# SCO3581, GatB/YqeY domain-containing protein, Streptomyces coelicolor

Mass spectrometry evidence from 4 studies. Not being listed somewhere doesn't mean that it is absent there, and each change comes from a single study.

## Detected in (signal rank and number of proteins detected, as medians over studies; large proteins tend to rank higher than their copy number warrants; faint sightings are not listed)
cultured cells  #820 of 1900 (4 studies, 280 to 1100)

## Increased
Streptomyces coelicolor colonies grown on SFM agar; strain 2H1I vs wild type: 2.1x (n=3)
Streptomyces coelicolor colonies grown on SFM agar; strain 9H1A vs wild type: 1.6x (n=3)
Streptomyces coelicolor A3(2) scbA deletion strains grown on solid 79NG medium; atrA overexpression vs empty vector, both in scbA deletion strain, 27 h: 2x (n=3)